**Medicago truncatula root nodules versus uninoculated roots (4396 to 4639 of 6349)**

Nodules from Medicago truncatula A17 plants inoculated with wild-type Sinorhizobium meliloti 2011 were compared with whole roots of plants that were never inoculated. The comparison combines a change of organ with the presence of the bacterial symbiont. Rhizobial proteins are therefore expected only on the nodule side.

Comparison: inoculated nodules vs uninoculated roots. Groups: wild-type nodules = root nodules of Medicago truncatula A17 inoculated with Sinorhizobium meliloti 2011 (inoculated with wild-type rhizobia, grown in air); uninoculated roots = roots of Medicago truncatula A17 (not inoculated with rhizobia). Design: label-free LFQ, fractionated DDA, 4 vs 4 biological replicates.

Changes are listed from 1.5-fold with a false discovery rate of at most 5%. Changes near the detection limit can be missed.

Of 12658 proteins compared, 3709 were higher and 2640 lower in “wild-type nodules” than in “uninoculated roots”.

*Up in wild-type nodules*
Endoplasmic reticulum (MTR_7g100110) [G7L0M8]: 2x, 4/4 agree
DEAD-box ATP-dependent RNA helicase-like protein (11420002) [G7IKZ2]: 2x, 4/4 agree
ABC transporter,periplasmic solute-binding protein,induced by CAS amino acids,involved in amino acid or peptide transport (ID:35919431) from Sinorhizobium meliloti: 2x, 4/4 agree
Pmr5/Cas1p GDSL/SGNH-like acyl-esterase family protein (MTR_8g027900) [A0A072TMF7]: 2x, 4/4 agree
Putative ribosomal protein L22e (11429584) [G7KXJ9]: 2x, 4/4 agree
Putative alpha,alpha-trehalose-phosphate synthase (UDP-forming) (25479856) [A0A072TI12]: 2x, 4/4 agree
Dentin sialophosphoprotein-like protein, putative (25493876) [A0A072URM7]: 2x, 4/4 agree
ABC transporter (11406935) [G7IYB6]: 2x, 4/4 agree
Homeobox domain protein (A0A072UPN4): 2x, 4/4 agree
BEL1-related homeotic protein (25502090) [A0A072TUA6]: 1.9x, 4/4 agree
DEAD-box ATP-dependent RNA helicase-like protein (G7L3J8): 1.9x, 4/4 agree
Uncharacterized protein (11420897) [B7FGY9]: 1.9x, 4/4 agree
Subtilisin-like serine protease (11431641) [G7L1F9]: 1.9x, 4/4 agree
E3 ubiquitin-protein ligase, putative (Q2HV40): 1.9x, 3/3 agree
Interactor of constitutive active ROPs protein, putative (25487078) [A0A072V8T5]: 1.9x, 4/4 agree
BAG domain-containing protein (11424145) [G7L570]: 1.9x, 4/4 agree
Iron-sulfur cluster biosynthesis family protein (25498067) [G7L3A6]: 1.9x, 4/4 agree
Cadmium/zinc-transporting ATPase, putative (25493499) [A0A072UP92]: 1.9x, 4/4 agree
DEAD-box ATP-dependent RNA helicase (11421484) [G7L1R9]: 1.9x, 4/4 agree
Cyclin-like protein (25492655) [A0A072UMN5]: 1.9x, 4/4 agree
Putative glycosyltransferase 39 (G7J9V5): 1.9x, 4/4 agree
Ferritin (11428040) [G7JLS7]: 1.9x, 4/4 agree
LRR receptor-like kinase (11419299) [G7KPP5]: 1.9x, 3/3 agree
DUF3223 family protein (25490413) [A0A072UUN0]: 1.9x, 4/4 agree
DEAD-box ATP-dependent RNA helicase (25496562) [A0A072U9X5]: 1.9x, 4/4 agree
Putative presenilin/signal peptide peptidase (A0A072V2B2): 1.9x, 4/4 agree
Putative mitochondrial carrier protein (A0A072UFQ9): 1.9x, 4/4 agree
Putative TMEM14 family protein (11418124) [G7KSL5]: 1.9x, 4/4 agree
DExH-box splicing factor-binding site protein (MTR_1g038340) [G7IA49]: 1.9x, 4/4 agree
Putative transcription factor C3H family (MTR_8g081640) [A0A072TT11]: 1.9x, 4/4 agree
Dynamin-2B-like protein (A0A072USF8): 1.9x, 4/4 agree
Molybdenum cofactor sulfurase (G7KQF6): 1.9x, 4/4 agree
Carboxylesterase (11422930) [G7KNV2]: 1.9x, 4/4 agree
D111/G-patch domain protein (A0A072UR48): 1.9x, 4/4 agree
Putative tripeptidyl-peptidase II (11439974) [G7KTF0]: 1.9x, 4/4 agree
60S ribosomal protein L36 (MTR_6g053730) [I3T3U6]: 1.9x, 4/4 agree
Chromatin remodeling complex subunit (11414813) [G7J5J5]: 1.9x, 4/4 agree
RNase L inhibitor ABC superfamily protein, putative (A0A072VEJ0): 1.9x, 4/4 agree
DNA-binding protein PD2 (25484852) [A0A072VP11]: 1.9x, 4/4 agree
Nuclear pore complex protein NUP35 (11441996) [G7IUM0]: 1.9x, 4/4 agree
Suppressor-of-white-APricot splicing regulator, putative (11415192) [G7I359]: 1.9x, 4/4 agree
Putative microtubule-associated protein RP/EB (25479873) [A0A072TJV8]: 1.9x, 4/4 agree
Chorismate synthase (11411203) [G7L6M3]: 1.9x, 4/4 agree
Putative transcription factor MYB/SANT family (11442030) [G7KRU1]: 1.9x, 4/4 agree
RPAP1/MINIYO-like TPR repeats domain-containing protein (MTR_1g031840) [A0A072VEX4]: 1.9x, 4/4 agree
LRR receptor-like kinase (11425388) [G7IC91]: 1.9x, 4/4 agree
Galactosyl transferase GMA12/MNN10 family protein (11430993) [G7K2G3]: 1.9x, 4/4 agree
Outer envelope pore protein (G7J5Z3): 1.9x, 4/4 agree
Adenine phosphoribosyltransferase-like protein (11439020) [G7JW03]: 1.9x, 4/4 agree
Phosphogluco-mutase (G7IC40): 1.9x, 4/4 agree
Putative Brix domain-containing protein (25483892) [I3SPQ7]: 1.9x, 4/4 agree
Chromosome condensation regulator RCC1 repeat protein (G7KR17): 1.9x, 4/4 agree
Transmembrane protein, putative (25495556) [A0A072U815]: 1.9x, 4/4 agree
Aldo/keto reductase family oxidoreductase (25501528) [I3SWZ2]: 1.9x, 4/4 agree
Plectin/S10 domain protein (I3SV05): 1.9x, 4/4 agree
DNA polymerase epsilon catalytic subunit (11445193) [G7JKW4]: 1.9x, 4/4 agree
Calreticulin (G7KRL3): 1.9x, 4/4 agree
Heat shock 70 kDa protein (25502230) [A0A072TUS4]: 1.9x, 4/4 agree
Prolyl 4-hydroxylase alpha-like protein (11439917) [G7J5W0]: 1.9x, 4/4 agree
Putative small-subunit processome, Utp14 protein (11423401) [G7KRW4]: 1.9x, 4/4 agree
D-3-phosphoglycerate dehydrogenase (11434383) [G7JVK0]: 1.9x, 4/4 agree
Eukaryotic translation initiation factor iso4G (11435782) [G7JFK4]: 1.9x, 4/4 agree
60S ribosomal protein L27a-3 (11407392) [G7JYX5]: 1.9x, 4/4 agree
Ribosomal protein L15 (11441811) [G7ISD7]: 1.9x, 4/4 agree
Alpha-(1,4)-fucosyltransferase-like protein (25484992) [A0A072VP38]: 1.9x, 4/4 agree
Golgi SNAP receptor complex member 1 (G7JD87): 1.9x, 4/4 agree
DEAD-box ATP-dependent RNA helicase (A0A072UY57): 1.9x, 4/4 agree
BEL1-related homeotic protein (25499489) [A0A072UEL8]: 1.9x, 4/4 agree
Putative transcription factor C2H2 family (A0A072UU14): 1.9x, 4/4 agree
Cytochrome P450 family monooxygenase (G7KQK8): 1.9x, 4/4 agree
GDP-fucose protein O-fucosyltransferase (11443406) [G7JIR1]: 1.9x, 4/4 agree
RNA-binding (RRM/RBD/RNP motif) family protein (11413936) [G7JHA8]: 1.9x, 4/4 agree
3-dehydroquinate synthase (11419834) [G7IDE5]: 1.9x, 4/4 agree
Putative alpha/Beta hydrolase (11435444) [G7K3D8]: 1.9x, 4/4 agree
Amidase C869.01-like protein, putative (25501770) [A0A072TTV4]: 1.9x, 4/4 agree
60S ribosomal protein L36a (11433415) [G7L0P4]: 1.9x, 4/4 agree
Aminoacyl-tRNA synthetase (25493794) [A0A072UQ12]: 1.9x, 4/4 agree
NOL1/NOP2/sun family RNA methylase, putative (25490721) [A0A072V7D7]: 1.9x, 4/4 agree
M48 family peptidase (25488489) [A0A072UUV2]: 1.9x, 4/4 agree
Annexin (MTR_6g071595) [A0A072ULQ2]: 1.9x, 4/4 agree
Plant-specific B3-DNA-binding domain protein (MTR_1g021500) [G7I584]: 1.9x, 4/4 agree
Putative P-loop containing nucleoside triphosphate hydrolase (G7L6S9): 1.9x, 4/4 agree

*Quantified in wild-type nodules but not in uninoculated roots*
Putative molybdenum transport ATP-binding ABC transporter (modC): 4/4 replicates
Alpha-galactosidase (A0A072VXV5) from Medicago truncatula: 4/4 replicates
Putative small heat shock protein,hsp20 family (ID:35936483): 4/4 replicates
hypothetical protein (ID:35917643): 4/4 replicates
MFS-type transport protein (ID:35967631): 4/4 replicates
Putative MTA/SAH nucleosidase P46 (pfs): 4/4 replicates
RhtA rhizobactin transporter (rhtA): 4/4 replicates
Putative sugar ABC transporter (ID:35938078): 4/4 replicates
Putative glutathione S-transferase (gst3): 4/4 replicates
Hypothetical protein (ID:35937328): 4/4 replicates
HemN coproporphyrinogen III oxidase (hemN): 4/4 replicates
ABC transporter,periplasmic solute-binding protein (ID:35917046): 4/4 replicates
Putative oxidoreductase (ordL): 4/4 replicates
putative hemolysin-type calcium-binding protein (ID:35934642): 4/4 replicates
Putative ABC transporter sugar-binding protein (ID:35934980): 4/4 replicates
Nicotinate-nucleotide adenylyltransferase (nadD): 4/4 replicates
Coatomer protein (A0A072UFM7) from Medicago truncatula: 4/4 replicates
hypothetical protein (ID:35919655): 4/4 replicates
hypothetical protein (ID:35935080): 4/4 replicates
Putative mercuric reductase (merA1): 4/4 replicates
putative Na(+)/H(+)-antiporter (phaA2): 4/4 replicates
Periplasmic protein involved in polysaccharide export (exoF1): 4/4 replicates
Putative iron ABC transporter periplasmic solute-binding protein precursor (ID:35938090): 4/4 replicates
putative transmembrane protein (ID:35966458): 4/4 replicates
hypothetical protein (ID:35966974): 4/4 replicates
hypothetical protein (ID:35935171): 4/4 replicates
Extensin domain-containing protein (25484916) from Medicago truncatula: 4/4 replicates
Transcriptional regulator,LysR family (ID:35919863): 4/4 replicates
Putative uroporphyrinogen-III synthase (hemD): 4/4 replicates
Putative C4-dicarboxylate transporter periplasmic solute-binding protein precursor (ID:35937272): 4/4 replicates
Sensor histidine kinase (ID:35920490): 4/4 replicates
short chain alcohol dehydrogenase-related dehydrogenase (ID:35919551): 4/4 replicates
Acyl-CoA dehydrogenase (ID:35938132): 4/4 replicates
Probable 7, 8-dihydro-6-hydroxymethylpterin-pyrophosphokinaseprotein (folK): 4/4 replicates
Putative amino acid uptake ABC transporter periplasmic solute-binding protein precursor (ID:35937015): 4/4 replicates
Putative phytoene synthase (crtB): 4/4 replicates
Beta-carotene isomerase D27, chloroplastic (D27) from Medicago truncatula: 4/4 replicates
Putative transcriptional regulator,LysR family protein (ID:35936197): 4/4 replicates
Putative tRNA 2-thiocytidine biosynthesis protein (ttcA): 4/4 replicates
Putative methionine aminopeptidase (map2): 4/4 replicates
putative 2-hydroxy-3-oxopropionate reductase (glxR): 4/4 replicates
Carnitine/acylcarnitine carrier-like protein (11442016) from Medicago truncatula: 4/4 replicates
Uncharacterized protein (11441440) from Medicago truncatula: 4/4 replicates
Uncharacterized protein (11411672) from Medicago truncatula: 4/4 replicates
Hypothetical protein (ID:35968286): 4/4 replicates
putative glycerol dehydrogenase (gldA): 4/4 replicates
hypothetical protein (ID:35968263): 4/4 replicates
Putative branched chain amino acid binding periplasmic ABC transporter (ID:35968645): 4/4 replicates
Transcription regulator GntR family (ID:35967625): 4/4 replicates
hypothetical protein (ID:35935066): 4/4 replicates
Putative pectate lysase (ID:35936360): 4/4 replicates
LRR receptor-like kinase (11409452) from Medicago truncatula: 4/4 replicates
Putative ribosomal protein S11 (11433573) from Medicago truncatula: 4/4 replicates
Putative mutator protein 7,8-dihydro-8-oxoguanine-triphosphatase (mutT): 4/4 replicates
putative 3R-hydroxymyristoyl-acyl carrier protein dehydratase (fabZ): 4/4 replicates
Sarcosine oxidase beta subunit (soxB): 4/4 replicates
ABC transporter,ATP-binding protein (ID:35916000): 4/4 replicates
DNA repair protein (recO): 4/4 replicates
Putative methionine gamma-lyase (mdeA): 4/4 replicates
Protein-tyrosine kinase (exoP): 4/4 replicates
Putative transcription factor WRKY family (25493387) from Medicago truncatula: 4/4 replicates
Serine hydroxymethyltransferase (11420162) from Medicago truncatula: 4/4 replicates
Putative aminomethyltransferase (ID:35965396): 4/4 replicates
Response regulator (ID:35916450): 4/4 replicates
Isomerase (ID:35919471): 4/4 replicates
hypothetical protein (ID:35966486): 4/4 replicates
Putative methionine ABC transporter,ATP-binding component (ID:35969159): 4/4 replicates
hypothetical protein (ID:35968713): 4/4 replicates
Putative esterase/lipase (ID:35965817): 4/4 replicates
Putative class II aldolase/adducin family protein (ID:35968211): 4/4 replicates
ABC transporter,periplasmic solute-binding protein (ID:35921995): 4/4 replicates
Putative beta-xylosidase (ID:35967812): 4/4 replicates
Putative transcriptional regulator (ID:35935363): 4/4 replicates
Putative sugar uptake ABC transporter ATP-binding protein (ID:35937938): 4/4 replicates
Transcription regulator,MarR family (ID:35973284): 4/4 replicates
Putative adenine deaminase (ade1): 4/4 replicates
Uncharacterized protein (MTR_7g100340) from Medicago truncatula: 4/4 replicates
Putative lysyl-tRNA synthetase (genX): 4/4 replicates
Cytochrome P450 family protein (11432063) from Medicago truncatula: 4/4 replicates
Putative phosphoribulokinase (cbbP): 4/4 replicates
Putative pyridoxal kinase (pdxK): 4/4 replicates

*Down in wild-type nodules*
CDP-diacylglycerol-glycerol-3-phosphate 3-phosphatidyltransferase (25492140) [B7FN04]: 2x, 4/4 agree
Cytochrome P450 family 72 protein (MTR_2g072330) [A0A072VAP3]: 2x, 4/4 agree
START-2 domain protein (A0A072U3G6): 2x, 4/4 agree
Pathogenesis-related thaumatin family protein (25494521) [A0A072UDD5]: 2x, 4/4 agree
Phosphatidic acid phosphatase (PAP2) family protein (25484036) [A0A072VKE3]: 2x, 4/4 agree
IQ calmodulin-binding motif protein (MTR_7g100790) [G7L1R6]: 2x, 4/4 agree
LRR and NB-ARC domain disease resistance protein (G7J1M7): 2x, 4/4 agree
Amidohydrolase YtcJ-like protein, putative (G7J0L7): 2x, 3/3 agree
Putative spermatogenesis-associated protein (11442029) [G7KRS7]: 2x, 4/4 agree
Vacuolar iron transporter-like protein (G7K650): 2x, 2/2 agree
Nucleosome/chromatin assembly factor group protein (A0A072UQ45): 2x, 4/4 agree
LRR receptor-like kinase plant (25497008) [A0A072UC80]: 2x, 4/4 agree
Calcium-transporting ATPase (A0A072UGS7): 2x, 4/4 agree
NAD(P)H:quinone oxidoreductase, type IV protein (25493239) [A0A072UN88]: 2x, 4/4 agree
Acylphosphatase (25483971) [A0A072VL74]: 2x, 3/3 agree
Inter-alpha-trypsin inhibitor heavy chain-like protein (G7L7M3): 2x, 4/4 agree
Phospholipase D Y (G7J9U5): 2x, 4/4 agree
FGGY family of carbohydrate kinase (A0A072V337): 2x, 4/4 agree
Fatty acyl-CoA synthetase family protein (MTR_4g013210) [A0A072UGD4]: 2x, 4/4 agree
LRR receptor-like kinase (25500891) [A0A072TZD1]: 2x, 4/4 agree
1-O-acylglucose:anthocyanin acyltransferase (11437807) [G7ILY3]: 2x, 4/4 agree
RING-type E3 ubiquitin transferase (MTR_7g097020) [A0A072U494]: 2x, 4/4 agree
Calcium-dependent lipid-binding (CaLB domain) family protein (11414595) [G7I7R4]: 2x, 4/4 agree
Proline iminopeptidase (G7IFC0): 2x, 4/4 agree
Dirigent protein (25491433) [A0A072UGG3]: 2x, 4/4 agree
BTB/POZ domain plant protein (11426989) [Q2HUH9]: 2x, 4/4 agree
Lysine-ketoglutarate reductase/saccharopine dehydrogenase (G7JS28): 2x, 4/4 agree
Cytochrome P450 family protein (CYP704G5) [G7ZXN1]: 2x, 4/4 agree
Plant invertase/pectin methylesterase inhibitor (11417344) [G7I642]: 2x, 4/4 agree
Uncharacterized protein (MTR_2g048470) [G7IGI6]: 2x, 4/4 agree
Uncharacterized protein (11421849) [G7KF21]: 2x, 2/2 agree
NADPH-dependent quinone oxidoreductase (B7FJ07): 2x, 4/4 agree
Palmitoyl protein thioesterase family protein (11430135) [G7JXE9]: 2x, 4/4 agree
Ataxin-3 protein (11428042) [G7JLU3]: 2x, 4/4 agree
Thioredoxin (11427442) [G7KRK1]: 2x, 4/4 agree
LRR receptor-like kinase (11428918) [A2Q5X8]: 2x, 4/4 agree
Calmodulin-domain kinase CDPK protein (A0A072VTY6): 2x, 4/4 agree
Glycosyltransferase (11431484) [G7K391]: 2x, 4/4 agree
Endo-1,3-1,4-beta-D-glucanase-like protein (25494013) [A0A072UQU5]: 2x, 4/4 agree
Pectate lyase (25483116) [A0A072VT00]: 2x, 4/4 agree
GATA type zinc finger transcription factor family protein (11409193) [B7FH07]: 2x, 4/4 agree
Transmembrane protein, putative (11439324) [G7IP75]: 2x, 4/4 agree
Putative TLDc domain, EF-hand domain pair protein (A0A072U385): 2x, 4/4 agree
Amino-terminal asparagine amidohydrolase (MTR_2g060820) [G7IJ12]: 2x, 4/4 agree
Receptor-like kinase plant-like protein (11422754) [G7JR72]: 2x, 3/3 agree
PHD finger alfin-like protein (25486461) [A0A072V846]: 2x, 4/4 agree
Kunitz type trypsin inhibitor / miraculin (11420195) [G7KKP1]: 2x, 4/4 agree
Pectinesterase (25499608) [A0A072U4Y4]: 2x, 4/4 agree
Ribonucloprotein (25479574) [I3SXG0]: 2x, 3/3 agree
Endoplasmic reticulum-type calcium-transporting ATPase (A0A072TP30): 2x, 4/4 agree
Biotin/lipoate A/B protein ligase family protein (25485533) [A0A072W1W0]: 2x, 4/4 agree
Syntaxin of plants protein (11427617) [Q2HRW5]: 2x, 4/4 agree
NAD(P)H:quinone oxidoreductase, type IV protein (11410649) [G7KC69]: 2x, 4/4 agree
Mannose-1-phosphate guanylyltransferase-like protein (MTR_3g069070) [G7J9Y8]: 2x, 4/4 agree
Putative NAD(P)H oxidase (H(2)O(2)-forming) (G7J2Q7): 2x, 4/4 agree
MACPF domain protein (11438307) [G7ILM1]: 2x, 4/4 agree
30S ribosomal S16-like protein (rps16-1) [B3IWG1]: 2x, 2/2 agree
Putative PH domain-containing protein (I3T4L2): 2x, 4/4 agree
NBS-LRR disease resistance protein (MTR_5g018070) [G7K839]: 2x, 4/4 agree
Dihydrolipoyl dehydrogenase (25494137) [A0A072V2R0]: 2x, 4/4 agree
EF hand calcium-binding family protein (11431653) [G7K1X5]: 2x, 3/3 agree
Strubbelig-receptor family protein (25486228) [A0A072V5M0]: 2x, 4/4 agree
Cytochrome P450 family 71 protein (CYP83G1) [G7KEE9]: 2x, 4/4 agree
NAD(P)H dehydrogenase B2 (G7JZJ2): 2x, 4/4 agree
Isochorismatase hydrolase family protein (B7FKR8): 2x, 3/3 agree
Uncharacterized protein (25482156) [A0A072VEX8]: 2x, 4/4 agree
2-hydroxyisoflavanone dehydratase (11413175) [G7IE27]: 2x, 4/4 agree
DUF21 domain plant protein (25494011) [A0A072UR85]: 2x, 4/4 agree
Fungal proteinase A, aspartic proteinase superfamily protein (25485793) [A0A072VYH6]: 2x, 4/4 agree
FAD-dependent oxidoreductase (25493497) [A0A072V059]: 2x, 4/4 agree
Phototropic-responsive NPH3 family protein (MTR_4g093850) [G7JV64]: 2x, 2/2 agree
LRR and NB-ARC domain disease resistance protein (G7J234): 2x, 4/4 agree
Serine/Threonine-kinase Cx32, related protein (G7L9D6): 2x, 4/4 agree
Photosystem II stability/assembly factor HCF136 (11439200) [G7JPH8]: 2x, 4/4 agree
Cytochrome b5-like heme/steroid-binding domain protein (11423768) [G7JZ43]: 2x, 4/4 agree
1-phosphatidylinositol-3-phosphate 5-kinase (A0A072TNV0): 2x, 4/4 agree
Appr-1-P processing enzyme family protein (25492980) [A0A072UN66]: 2x, 4/4 agree
Adipocyte plasma membrane-associated-like protein (11441543) [G7LA71]: 2x, 4/4 agree
Sucrose synthase (MTR_6g478030) [A0A072UAS1]: 2x, 4/4 agree
Glycosyltransferase (11406664) [G7LH45]: 2x, 4/4 agree
UDP-glucosyltransferase family protein (11426463) [G7KU74]: 2x, 4/4 agree